Equus caballus OPA1 – optic atrophy 1 (autosomal dominant)

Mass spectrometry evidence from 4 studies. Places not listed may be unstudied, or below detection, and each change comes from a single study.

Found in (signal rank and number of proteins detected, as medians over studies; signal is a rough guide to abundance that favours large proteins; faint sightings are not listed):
right ventricle — no. 170 of 4600 (1 study)
left ventricle — no. 570 of 3600 (2 studies, 170 to 970)
right atrium — no. 670 of 3900 (2 studies, 220 to 1100)
left atrium — no. 620 of 3100 (3 studies, 210 to 1000)
myofibroblasts — no. 2100 of 3200 (1 study)